Title: CHLRE_11g480250v5 (Fungal lipase-type domain-containing protein), Chlamydomonas reinhardtii

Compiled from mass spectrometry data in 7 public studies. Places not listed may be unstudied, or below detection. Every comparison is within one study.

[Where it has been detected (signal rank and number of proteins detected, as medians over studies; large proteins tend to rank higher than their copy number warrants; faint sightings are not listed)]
* cultured cells — no. 1400 of 5300 (5 studies, 1000 to 2800)

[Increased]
* Chlamydomonas reinhardtii CC-125 cells grown photoautotrophically in HSM medium under low light | phot mutant vs wild type | quantified only in phot mutant (n=3)
* Chlamydomonas reinhardtii CC-4349 cells grown photoautotrophically | very low CO2 (24 h) vs high CO2, in wild type | 2.3x (n=6)